== Ss18, Protein SSXT, Mus musculus ==

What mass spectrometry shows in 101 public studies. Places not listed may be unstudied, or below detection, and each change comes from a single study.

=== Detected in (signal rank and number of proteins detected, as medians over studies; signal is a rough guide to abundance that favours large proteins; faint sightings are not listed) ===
* intestinal crypts; #1400 of 4100 (1 study)
* E0771 cells; #1700 of 6000 (1 study)
* preMegE bone marrow progenitors; #1500 of 4200 (1 study)
* mIMCD3 cells; #2100 of 5400 (1 study)
* peritoneal macrophages; #2400 of 6800 (1 study)
* pancreatic cancer cells; #2400 of 7100 (1 study)
* bone marrow pro/pre-B cells; #1900 of 4200 (1 study)
* preCFU-E bone marrow progenitors; #2000 of 4400 (1 study)
* T cells; #2900 of 7400 (1 study)
* ovary; #3000 of 7900 (1 study)
* CD4+ T cells; #2700 of 6100 (5 studies, 1200 to 3700)
* retina; #2700 of 6100 (2 studies, 1400 to 4100)
* peritoneal exudate cells; #2500 of 4700 (1 study)
* microglia; #3000 of 6700 (4 studies, 1300 to 3600)
* muscle stem cells; #2800 of 5900 (2 studies, 2200 to 3500)
* spleen T cells; #2200 of 3300 (1 study)
* femur; #3000 of 6200 (1 study)
* peritoneal mast cells; #2700 of 4700 (1 study)
* MutuDC cells; #3200 of 6400 (1 study)
* pancreatic epithelial cells; #2900 of 5400 (1 study)
* marginal zone B cells; #2800 of 4900 (1 study)
* splenic marginal zone B cells; #2800 of 4900 (1 study)
* blood progenitor cells; #3700 of 8300 (1 study)
* pelvis; #3300 of 6100 (1 study)
* cortical neurons; #3300 of 6200 (2 studies, 2500 to 4100)
* liver sinusoidal endothelial cells; #3400 of 6500 (1 study)
* glomerulus; #3300 of 6300 (3 studies, 2200 to 4800)
* anterior presomitic mesoderm; #3700 of 7500 (1 study)
* Hoxb8 progenitor cells; #3000 of 4800 (1 study)
* posterior presomitic mesoderm; #3800 of 7400 (1 study)
* embryonic fibroblasts; #4000 of 8000 (6 studies, 3300 to 5700)
* neuroblastoma tumor; #4000 of 8200 (2 studies, 3600 to 4500)
* embryonic stem cells; #3200 of 5200 (13 studies, middle half 2400 to 3900)
* bone marrow monocytes; #2800 of 4100 (1 study)
* hematopoietic progenitor cells; #3700 of 6600 (1 study)
* embryo; #3500 of 5700 (1 study)
* forearm bone; #3700 of 6400 (1 study)
* head; #3500 of 5800 (1 study)
* somites; #4000 of 7500 (1 study)
* spermatogonia; #3900 of 7300 (1 study)
* small cell lung cancer cells; #3500 of 5700 (1 study)
* spleen; #4300 of 8300 (5 studies, 4000 to 5500)
* hepatoma cells; #4400 of 8600 (1 study)
* CD8+ T cells; #4000 of 7100 (5 studies, 2900 to 4600)
* pluripotent stem cells; #4000 of 7000 (1 study)
* thymus; #4300 of 8000 (1 study)
* gastruloids; #3500 of 5000 (1 study)
* primary myoblasts; #3800 of 6000 (1 study)
* Ba/F3 cells; #3700 of 5700 (1 study)
* small intestine; #3600 of 5200 (1 study)
* astrocytes; #3900 of 6100 (1 study)
* NIH-3T3 cells; #4100 of 6800 (1 study)
* embryo head; #4400 of 7400 (1 study)
* mast cells; #4200 of 6600 (1 study)
* kidney tubules; #4300 of 6600 (1 study)
* colon epithelial cells; #4700 of 7700 (1 study)
* intestine; #4700 of 7800 (2 studies, 4200 to 5300)
* round spermatids; #4500 of 7000 (1 study)
* liver; #4400 of 6600 (3 studies, 3800 to 4500)
* lung fibroblasts; #4700 of 7100 (1 study)
* B16-F10 cells; #5100 of 7400 (1 study)
* intestinal epithelial cells; #5000 of 7300 (1 study)
* testis; #5500 of 8600 (1 study)
* lung; #6500 of 9700 (1 study)
* kidney; #7000 of 11000 (1 study)

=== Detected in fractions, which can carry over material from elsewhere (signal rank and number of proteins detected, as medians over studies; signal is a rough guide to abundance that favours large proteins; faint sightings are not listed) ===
* embryonic stem cells, nucleus; #640 of 6700 (1 study)
* Engelbreth-Holm-Swarm sarcoma, extracellular matrix; #340 of 1600 (1 study)
* embryonic stem cells, chromatin; #2300 of 7900 (1 study)

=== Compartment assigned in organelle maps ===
* nuclear chromatin; E14TG2a cells
* chromatin; E14TG2a cells

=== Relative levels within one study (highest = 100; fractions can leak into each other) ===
* fractions of neural stem cells: nucleus 100, whole 27, cytosol 20

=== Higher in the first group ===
* 8-cell embryo vs 4-cell embryo [mouse oocytes and preimplantation embryos]: quantified only in 8-cell (n=3)
* activated vs naive [primary B cells from mouse lymph nodes]: 3.4x (n=3)
* 48 h vs 0 h [mouse embryonic stem cell-derived gastruloids]: 1.6x (n=3)
* LPS (24 h) vs untreated, in MARCKS knockout cells [immortalized mouse macrophages with CRISPR MARCKS knockout]: quantified only in KO LPS 24 h (n=3)
* wild-type Citrobacter rodentium infection vs uninfected [intestinal epithelial cells isolated from the colon of mice]: 1.9x (n=2)
* bleomycin (21 days) vs PBS, in wild type [lung of adult C57BL/6J mice]: 1.6x (n=3)
* early pachytene vs zygotene spermatocytes [sorted male germ cells from mouse testis]: 1.7x (n=3)

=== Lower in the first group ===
* LPS and IL-4 (24 h) vs naive [CD19+ B cells sorted from lymph nodes of adult C57BL/6 mice]: 2.1x (n=3)
* methyl beta-cyclodextrin (6 h) vs vehicle [membrane fraction of bone marrow cells from INR leukemic mice cultured ex vivo]: 1.5x (n=3)
* Compound 27 Elovl1 inhibitor (7 days) vs vehicle [membrane fraction of bone marrow cells from INR leukemic mice co-cultured with bone marrow endothelial cells]: 2.9x (n=3)
* CD3/CD28 stimulation for 48 h vs not stimulated, Foxk1 knockout [CD8+ T cells from wild-type mice]: 2.1x (n=4)
* 4 weeks vs 1 week of age [kidney of C57BL/6J mice]: 2.6x (n=10)
* 24 h 2D culture of primary hepatocytes vs whole liver [primary hepatocytes isolated from liver of adult male C57BL/6NTac mice and 2D-cultured vs liver of adult male C57BL/6NTac mice]: 2.8x (n=8)

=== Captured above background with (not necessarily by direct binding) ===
* anti-ARID1A pull-down vs IgG control pull-down [immunoprecipitates from mouse embryonic stem cells]: 240x (n=2)
* anti-ARID1A pull-down vs rabbit IgG control [anti-ARID1A pull-downs from mouse embryonic stem cells vs anti-rabbit IgG pull-downs from mouse embryonic stem cells]: quantified only in ARID1A IP (n=3)

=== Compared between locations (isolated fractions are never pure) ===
* nucleus vs whole cell input [mouse neural stem cells]: 3.4x higher (n=4)
* nucleus vs cytosol [mouse neural stem cells]: 5x higher (n=4)
* preCFU-E vs preMegE, both wild type [Mus musculus]: 1.8x lower (n=3)